== CDA – Cytidine deaminase in Bos taurus ==

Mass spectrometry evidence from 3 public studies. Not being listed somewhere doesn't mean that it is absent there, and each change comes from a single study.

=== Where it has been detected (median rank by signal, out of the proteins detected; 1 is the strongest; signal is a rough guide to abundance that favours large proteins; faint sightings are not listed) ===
rumen epithelium; no. 1500 of 3000 (1 study)
kidney; no. 2700 of 5200 (1 study)

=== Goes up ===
TNFα/IL-6/sIL-6R cytokines vs untreated, in culture medium of knee articular cartilage explants from 1-2-week-old calves: 31-fold (n=3)
injury plus cytokines vs untreated, in culture medium of knee articular cartilage explants from 1-2-week-old calves: 63-fold (n=3)

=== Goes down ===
dexamethasone vs none, both with cytokines, in culture medium of knee articular cartilage explants from 1-2-week-old calves: 5.7-fold (n=3)